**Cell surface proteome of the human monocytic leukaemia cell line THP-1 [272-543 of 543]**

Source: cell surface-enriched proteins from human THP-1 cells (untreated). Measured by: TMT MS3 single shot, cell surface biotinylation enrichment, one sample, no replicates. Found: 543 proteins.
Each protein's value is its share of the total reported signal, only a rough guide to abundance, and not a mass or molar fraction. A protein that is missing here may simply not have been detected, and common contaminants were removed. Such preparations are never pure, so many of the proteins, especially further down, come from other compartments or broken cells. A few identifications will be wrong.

| Symbol | Accession | Protein name | Share (%) |
| --- | --- | --- | --- |
| TREM1 | Q9NP99 | Triggering receptor expressed on myeloid cells 1 | 0.047 |
| PCCB | P05166 | Propionyl-CoA carboxylase beta chain, mitochondrial | 0.046 |
| PDIA3 | P30101 | Protein disulfide-isomerase A3 | 0.046 |
| DCBLD1 | Q8N8Z6 | Discoidin, CUB and LCCL domain-containing protein 1 | 0.046 |
| BTN3A3 | O00478 | Butyrophilin subfamily 3 member A3 | 0.045 |
| CADM1 | Q9BY67 | Cell adhesion molecule 1 | 0.045 |
| MELTF | P08582 | Melanotransferrin | 0.044 |
| SLC44A2 | Q8IWA5 | Choline transporter-like protein 2 | 0.044 |
| FZD1 | Q9UP38 | Frizzled-1 | 0.044 |
| CCR2 | P41597 | C-C chemokine receptor type 2 | 0.044 |
| SPINT1 | O43278 | Kunitz-type protease inhibitor 1 | 0.043 |
| BST2 | Q10589 | Bone marrow stromal antigen 2 | 0.042 |
| CD320 | Q9NPF0 | CD320 antigen | 0.042 |
| SUSD1 | Q6UWL2 | Sushi domain-containing protein 1 | 0.041 |
| C16orf54 | Q6UWD8 | Transmembrane protein C16orf54 | 0.041 |
| SERINC3 | Q13530 | Serine incorporator 3 | 0.041 |
| HLA-DRB1 | P01911 | HLA class II histocompatibility antigen, DRB1 beta chain | 0.04 |
| SIGLEC5 | O15389 | Sialic acid-binding Ig-like lectin 5 | 0.04 |
| DPP4 | P27487 | Dipeptidyl peptidase 4 | 0.04 |
| CYFIP2 | Q96F07 | Cytoplasmic FMR1-interacting protein 2 | 0.04 |
| ICOSLG | O75144 | ICOS ligand | 0.04 |
| MPZL1 | O95297 | Myelin protein zero-like protein 1 | 0.04 |
| SLC23A2 | Q9UGH3 | Solute carrier family 23 member 2 | 0.039 |
| GLUD1 | P00367 | Glutamate dehydrogenase 1, mitochondrial | 0.039 |
| NOTCH1 | P46531 | Neurogenic locus notch homolog protein 1 | 0.038 |
| ATP2A3 | Q93084 | Sarcoplasmic/endoplasmic reticulum calcium ATPase 3 | 0.038 |
| UBR4 | Q5T4S7 | E3 ubiquitin-protein ligase UBR4 | 0.037 |
| DSC2 | Q02487 | Desmocollin-2 | 0.036 |
| FLRT1 | Q9NZU1 | Leucine-rich repeat transmembrane protein FLRT1 | 0.036 |
| TMEM154 | Q6P9G4 | Transmembrane protein 154 | 0.036 |
| UQCRC2 | P22695 | Cytochrome b-c1 complex subunit 2, mitochondrial | 0.036 |
| DNAH17 | Q9UFH2 | Dynein axonemal heavy chain 17 | 0.035 |
| HIDE1 | A8MVS5 | Protein HIDE1 | 0.035 |
| CAP1 | Q01518 | Adenylyl cyclase-associated protein 1 | 0.035 |
| CLDND1 | Q9NY35 | Claudin domain-containing protein 1 | 0.035 |
| DSG2 | Q14126 | Desmoglein-2 | 0.034 |
| FZD7 | O75084 | Frizzled-7 | 0.034 |
| SLC39A6 | Q13433 | Zinc transporter ZIP6 | 0.034 |
| LGALS8 | O00214 | Galectin-8 | 0.034 |
| LRRC8C | Q8TDW0 | Volume-regulated anion channel subunit LRRC8C | 0.033 |
| ATP2B1 | P20020 | Plasma membrane calcium-transporting ATPase 1 | 0.033 |
| CD226 | Q15762 | CD226 antigen | 0.033 |
| YWHAE | P62258 | 14-3-3 protein epsilon | 0.033 |
| PKM | P14618 | Pyruvate kinase PKM | 0.033 |
| PTTG1IP | P53801 | Pituitary tumor-transforming gene 1 protein-interacting protein | 0.032 |
| NEO1 | Q92859 | Neogenin | 0.032 |
| CXCR2 | P25025 | C-X-C chemokine receptor type 2 | 0.032 |
| GOT2 | P00505 | Aspartate aminotransferase, mitochondrial | 0.031 |
| BMPR2 | Q13873 | Bone morphogenetic protein receptor type-2 | 0.031 |
| NCKAP1L | P55160 | Nck-associated protein 1-like | 0.031 |
| STT3A | P46977 | Dolichyl-diphosphooligosaccharide--protein glycosyltransferase subunit STT3A | 0.031 |
| EPHA7 | Q15375 | Ephrin type-A receptor 7 | 0.031 |
| SIGIRR | Q6IA17 | Single Ig IL-1-related receptor | 0.03 |
| PRKCSH | P14314 | Glucosidase 2 subunit beta | 0.03 |
| EPRS1 | P07814 | Bifunctional glutamate/proline--tRNA ligase | 0.03 |
| ANTXR2 | P58335 | Anthrax toxin receptor 2 | 0.03 |
| IL13RA1 | P78552 | Interleukin-13 receptor subunit alpha-1 | 0.03 |
| ATP7A | Q04656 | Copper-transporting ATPase 1 | 0.03 |
| SLC7A6 | Q92536 | Y+L amino acid transporter 2 | 0.03 |
| TLR6 | Q9Y2C9 | Toll-like receptor 6 | 0.029 |
| CNNM4 | Q6P4Q7 | Metal transporter CNNM4 | 0.029 |
| VDAC2 | P45880 | Non-selective voltage-gated ion channel VDAC2 | 0.029 |
| SLC52A2 | Q9HAB3 | Solute carrier family 52, riboflavin transporter, member 2 | 0.029 |
| ADCY3 | O60266 | Adenylate cyclase type 3 | 0.028 |
| GLG1 | Q92896 | Golgi apparatus protein 1 | 0.028 |
| ANXA1 | P04083 | Annexin A1 | 0.028 |
| FZD6 | O60353 | Frizzled-6 | 0.028 |
| PGAP6 | Q9HCN3 | Post-GPI attachment to proteins factor 6 | 0.028 |
| CD40 | P25942 | Tumor necrosis factor receptor superfamily member 5 | 0.028 |
| TTYH3 | Q9C0H2 | Protein tweety homolog 3 | 0.027 |
| NPM1 | P06748 | Nucleophosmin | 0.027 |
| TMED9 | Q9BVK6 | Transmembrane emp24 domain-containing protein 9 | 0.026 |
| CSPG5 | O95196 | Chondroitin sulfate proteoglycan 5 | 0.026 |
| LRRC25 | Q8N386 | Leucine-rich repeat-containing protein 25 | 0.026 |
| TUBA4A | P68366 | Tubulin alpha-4A chain | 0.026 |
| HSP90B1 | P14625 | Endoplasmin | 0.026 |
| RELL1 | Q8IUW5 | RELT-like protein 1 | 0.025 |
| SIGLEC1 | Q9BZZ2 | Sialoadhesin | 0.025 |
| HLA-DRA | P01903 | HLA class II histocompatibility antigen, DR alpha chain | 0.025 |
| SLC39A10 | Q9ULF5 | Zinc transporter ZIP10 | 0.024 |
| KIAA0319L | Q8IZA0 | Dyslexia-associated protein KIAA0319-like protein | 0.024 |
| TMOD2 | Q9NZR1 | Tropomodulin-2 | 0.024 |
| ADGRE2 | Q9UHX3 | Adhesion G protein-coupled receptor E2 | 0.024 |
| SLC8A1 | P32418 | Sodium/calcium exchanger 1 | 0.024 |
| TLN1 | Q9Y490 | Talin-1 | 0.024 |
| HSPA9 | P38646 | Stress-70 protein, mitochondrial | 0.024 |
| FCER1G | P30273 | High affinity immunoglobulin epsilon receptor subunit gamma | 0.023 |
| IGSF1 | Q8N6C5 | Immunoglobulin superfamily member 1 | 0.023 |
| MERTK | Q12866 | Tyrosine-protein kinase Mer | 0.023 |
| SFN | P31947 | 14-3-3 protein sigma | 0.023 |
| PLD4 | Q96BZ4 | 5'-3' exonuclease PLD4 | 0.023 |
| CALR | P27797 | Calreticulin | 0.023 |
| CAD | P27708 | Multifunctional protein CAD | 0.022 |
| SLC22A4 | Q9H015 | Solute carrier family 22 member 4 | 0.022 |
| TPRA1 | Q86W33 | Transmembrane protein adipocyte-associated 1 | 0.022 |
| RAC1 | P63000 | Ras-related C3 botulinum toxin substrate 1 | 0.022 |
| TXNDC5 | Q8NBS9 | Thioredoxin domain-containing protein 5 | 0.022 |
| PPP2R1A | P30153 | Serine/threonine-protein phosphatase 2A 65 kDa regulatory subunit A alpha isoform | 0.022 |
| ACTB | P60709 | Actin, cytoplasmic 1 | 0.022 |
| TGFBR2 | P37173 | TGF-beta receptor type-2 | 0.022 |
| SPPL2B | Q8TCT7 | Signal peptide peptidase-like 2B | 0.022 |
| COX5A | P20674 | Cytochrome c oxidase subunit 5A, mitochondrial | 0.021 |
| GANAB | Q14697 | Neutral alpha-glucosidase AB | 0.021 |
| IFNAR2 | P48551 | Interferon alpha/beta receptor 2 | 0.021 |
| SLC12A4 | Q9UP95 | Solute carrier family 12 member 4 | 0.021 |
| PLXNC1 | O60486 | Plexin-C1 | 0.021 |
| GNAS | Q5JWF2 | Guanine nucleotide-binding protein G(s) subunit alpha isoforms XLas | 0.02 |
| TGOLN2 | O43493 | Trans-Golgi network integral membrane protein 2 | 0.02 |
| ITM2A | O43736 | Integral membrane protein 2A | 0.02 |
| CNNM3 | Q8NE01 | Metal transporter CNNM3 | 0.02 |
| TMC8 | Q8IU68 | Transmembrane channel-like protein 8 | 0.019 |
| SLCO3A1 | Q9UIG8 | Solute carrier organic anion transporter family member 3A1 | 0.019 |
| PRDX4 | Q13162 | Peroxiredoxin-4 | 0.019 |
| RDX | P35241 | Radixin | 0.018 |
| ADGRG5 | Q8IZF4 | Adhesion G-protein coupled receptor G5 | 0.018 |
| ZNF783 | Q6ZMS7 | Zinc finger protein 783 | 0.018 |
| DOCK2 | Q92608 | Dedicator of cytokinesis protein 2 | 0.018 |
| KITLG | P21583 | Kit ligand | 0.018 |
| RAP1A | P62834 | Ras-related protein Rap-1A | 0.018 |
| LMAN2 | Q12907 | Vesicular integral-membrane protein VIP36 | 0.018 |
| ORAI3 | Q9BRQ5 | Protein orai-3 | 0.017 |
| EPHB2 | P29323 | Ephrin type-B receptor 2 | 0.017 |
| PRDX1 | Q06830 | Peroxiredoxin-1 | 0.017 |
| CMTM6 | Q9NX76 | CKLF-like MARVEL transmembrane domain-containing protein 6 | 0.017 |
| FCGR2B | P31994 | Low affinity immunoglobulin gamma Fc region receptor II-b | 0.017 |
| APOE | P02649 | Apolipoprotein E | 0.016 |
| LAMP2 | P13473 | Lysosome-associated membrane glycoprotein 2 | 0.016 |
| DCBLD2 | Q96PD2 | Discoidin, CUB and LCCL domain-containing protein 2 | 0.016 |
| STAB1 | Q9NY15 | Stabilin-1 | 0.016 |
| PFKP | Q01813 | ATP-dependent 6-phosphofructokinase, platelet type | 0.016 |
| COPG1 | Q9Y678 | Coatomer subunit gamma-1 | 0.016 |
| LMBRD1 | Q9NUN5 | Lysosomal cobalamin transport escort protein LMBD1 | 0.015 |
| SORL1 | Q92673 | Sortilin-related receptor | 0.015 |
| EEF2 | P13639 | Elongation factor 2 | 0.015 |
| ITGA3 | P26006 | Integrin alpha-3 | 0.015 |
| LDHA | P00338 | L-lactate dehydrogenase A chain | 0.015 |
| RNF213 | Q63HN8 | E3 ubiquitin-protein ligase RNF213 | 0.015 |
| TSPAN31 | Q12999 | Tetraspanin-31 | 0.014 |
| MYH11 | P35749 | Myosin-11 | 0.014 |
| CD34 | P28906 | Hematopoietic progenitor cell antigen CD34 | 0.014 |
| CR1 | P17927 | Complement receptor type 1 | 0.014 |
| TNFRSF14 | Q92956 | Tumor necrosis factor receptor superfamily member 14 | 0.014 |
| SLC25A6 | P12236 | ADP/ATP translocase 3 | 0.014 |
| IPO7 | O95373 | Importin-7 | 0.013 |
| IL2RG | P31785 | Cytokine receptor common subunit gamma | 0.013 |
| PANX1 | Q96RD7 | Pannexin-1 | 0.013 |
| SIRPB2 | Q5JXA9 | Signal-regulatory protein beta-2 | 0.013 |
| MYO1G | B0I1T2 | Unconventional myosin-Ig | 0.013 |
| PLP2 | Q04941 | Proteolipid protein 2 | 0.013 |
| SLC26A2 | P50443 | Sulfate transporter | 0.013 |
| XPO5 | Q9HAV4 | Exportin-5 | 0.012 |
| IQGAP1 | P46940 | Ras GTPase-activating-like protein IQGAP1 | 0.012 |
| STAT1 | P42224 | Signal transducer and activator of transcription 1-alpha/beta | 0.012 |
| CNTN4 | Q8IWV2 | Contactin-4 | 0.012 |
| LYN | P07948 | Tyrosine-protein kinase Lyn | 0.012 |
| TNFSF14 | O43557 | Tumor necrosis factor ligand superfamily member 14 | 0.012 |
| CNPY3 | Q9BT09 | Protein canopy homolog 3 | 0.012 |
| COMT | P21964 | Catechol O-methyltransferase | 0.012 |
| CPD | O75976 | Carboxypeptidase D | 0.012 |
| NEGR1 | Q7Z3B1 | Neuronal growth regulator 1 | 0.011 |
| TREM2 | Q9NZC2 | Triggering receptor expressed on myeloid cells 2 | 0.011 |
| VDAC3 | Q9Y277 | Non-selective voltage-gated ion channel VDAC3 | 0.011 |
| MYH10 | P35580 | Myosin-10 | 0.011 |
| CEMIP2 | Q9UHN6 | Cell surface hyaluronidase CEMIP2 | 0.011 |
| ABCC3 | O15438 | ATP-binding cassette sub-family C member 3 | 0.011 |
| ERP44 | Q9BS26 | Endoplasmic reticulum resident protein 44 | 0.01 |
| ADAM9 | Q13443 | Disintegrin and metalloproteinase domain-containing protein 9 | 0.01 |
| SLC12A9 | Q9BXP2 | Solute carrier family 12 member 9 | 0.01 |
| SLC22A5 | O76082 | Organic cation/carnitine transporter 2 | 0.01 |
| CLIC1 | O00299 | Chloride intracellular channel protein 1 | 0.0099 |
| PIEZO1 | Q92508 | Piezo-type mechanosensitive ion channel component 1 | 0.0098 |
| AXL | P30530 | Tyrosine-protein kinase receptor UFO | 0.0096 |
| CNNM2 | Q9H8M5 | Metal transporter CNNM2 | 0.0096 |
| HLA-DPB1 | P04440 | HLA class II histocompatibility antigen, DP beta 1 chain | 0.0096 |
| IPO4 | Q8TEX9 | Importin-4 | 0.0096 |
| P2RY8 | Q86VZ1 | S-geranylgeranyl-glutathione receptor P2RY8 | 0.0094 |
| LRP1 | Q07954 | Prolow-density lipoprotein receptor-related protein 1 | 0.0094 |
| CFL1 | P23528 | Cofilin-1 | 0.0093 |
| CD74 | P04233 | HLA class II histocompatibility antigen gamma chain | 0.0092 |
| ULBP2 | Q9BZM5 | UL16-binding protein 2 | 0.0092 |
| TMC6 | Q7Z403 | Transmembrane channel-like protein 6 | 0.0088 |
| LCP1 | P13796 | Plastin-2 | 0.0087 |
| PDGFRB | P09619 | Platelet-derived growth factor receptor beta | 0.0087 |
| CD96 | P40200 | T-cell surface protein tactile | 0.0087 |
| TREML2 | Q5T2D2 | Trem-like transcript 2 protein | 0.0087 |
| ABCA7 | Q8IZY2 | Phospholipid-transporting ATPase ABCA7 | 0.0086 |
| SLC8A3 | P57103 | Sodium/calcium exchanger 3 | 0.0085 |
| MYORG | Q6NSJ0 | Myogenesis-regulating glycosidase | 0.0084 |
| EPHB1 | P54762 | Ephrin type-B receptor 1 | 0.0084 |
| ARFGEF1 | Q9Y6D6 | Brefeldin A-inhibited guanine nucleotide-exchange protein 1 | 0.0083 |
| IL27RA | Q6UWB1 | Interleukin-27 receptor subunit alpha | 0.0083 |
| SERINC1 | Q9NRX5 | Serine incorporator 1 | 0.0081 |
| XPO4 | Q9C0E2 | Exportin-4 | 0.008 |
| RNH1 | P13489 | Ribonuclease inhibitor | 0.0079 |
| EZR | P15311 | Ezrin | 0.0079 |
| SLCO4A1 | Q96BD0 | Solute carrier organic anion transporter family member 4A1 | 0.0076 |
| PLS3 | P13797 | Plastin-3 | 0.0073 |
| EPHB3 | P54753 | Ephrin type-B receptor 3 | 0.0072 |
| ANXA2 | P07355 | Annexin A2 | 0.0072 |
| CD59 | P13987 | CD59 glycoprotein | 0.007 |
| ATP6V0A1 | Q93050 | V-type proton ATPase 116 kDa subunit a 1 | 0.007 |
| STK10 | O94804 | Serine/threonine-protein kinase 10 | 0.0069 |
| PFKL | P17858 | ATP-dependent 6-phosphofructokinase, liver type | 0.0068 |
| C4BPA | P04003 | C4b-binding protein alpha chain | 0.0067 |
| SLC39A8 | Q9C0K1 | Metal cation symporter ZIP8 | 0.0066 |
| CLYBL | Q8N0X4 | Citramalyl-CoA lyase, mitochondrial | 0.0064 |
| WDFY4 | Q6ZS81 | WD repeat- and FYVE domain-containing protein 4 | 0.0064 |
| CHRM3 | P20309 | Muscarinic acetylcholine receptor M3 | 0.0064 |
| MCCC2 | Q9HCC0 | Methylcrotonoyl-CoA carboxylase beta chain, mitochondrial | 0.0063 |
| NUCB2 | P80303 | Nucleobindin-2 | 0.0062 |
| YWHAQ | P27348 | 14-3-3 protein theta | 0.0062 |
| UNC45A | Q9H3U1 | Protein unc-45 homolog A | 0.0062 |
| CLTC | Q00610 | Clathrin heavy chain 1 | 0.0061 |
| PGK1 | P00558 | Phosphoglycerate kinase 1 | 0.0061 |
| HEPH | Q9BQS7 | Hephaestin | 0.0061 |
| MFGE8 | Q08431 | Lactadherin | 0.0061 |
| LILRB3 | O75022 | Leukocyte immunoglobulin-like receptor subfamily B member 3 | 0.006 |
| ENO1 | P06733 | Alpha-enolase | 0.006 |
| TXN | P10599 | Thioredoxin | 0.0059 |
| ENPP4 | Q9Y6X5 | Bis(5'-adenosyl)-triphosphatase ENPP4 | 0.0059 |
| DIP2B | Q9P265 | Disco-interacting protein 2 homolog B | 0.0059 |
| DSP | P15924 | Desmoplakin | 0.0057 |
| COPB1 | P53618 | Coatomer subunit beta | 0.0057 |
| NHERF1 | O14745 | Na(+)/H(+) exchange regulatory cofactor NHE-RF1 | 0.0054 |
| FGFR1 | P11362 | Fibroblast growth factor receptor 1 | 0.0054 |
| TNFRSF10A | O00220 | Tumor necrosis factor receptor superfamily member 10A | 0.0053 |
| LY9 | Q9HBG7 | T-lymphocyte surface antigen Ly-9 | 0.0051 |
| TIMP1 | P01033 | Metalloproteinase inhibitor 1 | 0.005 |
| PPM1G | O15355 | Protein phosphatase 1G | 0.005 |
| NCAPG | Q9BPX3 | Condensin complex subunit 3 | 0.0049 |
| CANX | P27824 | Calnexin | 0.0047 |
| MSN | P26038 | Moesin | 0.0047 |
| GNA13 | Q14344 | Guanine nucleotide-binding protein subunit alpha-13 | 0.0046 |
| CD69 | Q07108 | Early activation antigen CD69 | 0.0045 |
| VSTM1 | Q6UX27 | V-set and transmembrane domain-containing protein 1 | 0.0043 |
| ORAI1 | Q96D31 | Calcium release-activated calcium channel protein 1 | 0.0042 |
| DOCK8 | Q8NF50 | Dedicator of cytokinesis protein 8 | 0.0042 |
| ATP5F1B | P06576 | ATP synthase F(1) complex subunit beta, mitochondrial | 0.0041 |
| CCT8 | P50990 | T-complex protein 1 subunit theta | 0.004 |
| CACHD1 | Q5VU97 | VWFA and cache domain-containing protein 1 | 0.004 |
| IARS1 | P41252 | Isoleucine--tRNA ligase, cytoplasmic | 0.004 |
| CCT3 | P49368 | T-complex protein 1 subunit gamma | 0.004 |
| CLEC5A | Q9NY25 | C-type lectin domain family 5 member A | 0.0038 |
| RPP40 | O75818 | Ribonuclease P protein subunit p40 | 0.0037 |
| NOMO2 | Q5JPE7 | BOS complex subunit NOMO2 | 0.0036 |
| HLA-E | P13747 | HLA class I histocompatibility antigen, alpha chain E | 0.0036 |
| CALCRL | Q16602 | Calcitonin gene-related peptide type 1 receptor | 0.0035 |
| PRNP | P04156 | Major prion protein | 0.0035 |
| HLA-DPA1 | P20036 | HLA class II histocompatibility antigen, DP alpha 1 chain | 0.0034 |
| SCARF1 | Q14162 | Scavenger receptor class F member 1 | 0.0033 |
| TMEM51 | Q9NW97 | Transmembrane protein 51 | 0.0033 |
| SSR1 | P43307 | Translocon-associated protein subunit alpha | 0.0031 |
| GALNT2 | Q10471 | Polypeptide N-acetylgalactosaminyltransferase 2 | 0.003 |
| KLRG1 | Q96E93 | Killer cell lectin-like receptor subfamily G member 1 | 0.003 |
| HADHA | P40939 | Trifunctional enzyme subunit alpha, mitochondrial | 0.003 |
| CD48 | P09326 | CD48 antigen | 0.0028 |
| SRC | P12931 | Proto-oncogene tyrosine-protein kinase Src | 0.0028 |
| PHGDH | O43175 | D-3-phosphoglycerate dehydrogenase | 0.0026 |
| JAM3 | Q9BX67 | Junctional adhesion molecule C | 0.0025 |
| UQCRC1 | P31930 | Cytochrome b-c1 complex subunit 1, mitochondrial | 0.0025 |
| HSPE1 | P61604 | 10 kDa heat shock protein, mitochondrial | 0.0024 |
| JAG1 | P78504 | Protein jagged-1 | 0.0024 |
| BZW2 | Q9Y6E2 | eIF5-mimic protein 1 | 0.0024 |
| MIF | P14174 | Macrophage migration inhibitory factor | 0.0023 |
| SLC6A6 | P31641 | Sodium- and chloride-dependent taurine transporter | 0.0022 |
| TMIGD2 | Q96BF3 | Transmembrane and immunoglobulin domain-containing protein 2 | 0.0021 |
| GNAI3 | P08754 | Guanine nucleotide-binding protein G(i) subunit alpha-3 | 0.0019 |
| LAX1 | Q8IWV1 | Lymphocyte transmembrane adapter 1 | 0.0016 |
| H2AC18 | Q6FI13 | Histone H2A type 2-A | 0.0014 |
| S1PR4 | O95977 | Sphingosine 1-phosphate receptor 4 | 0.0014 |
| CD7 | P09564 | T-cell antigen CD7 | 0.0014 |
| VIM | P08670 | Vimentin | 0.00052 |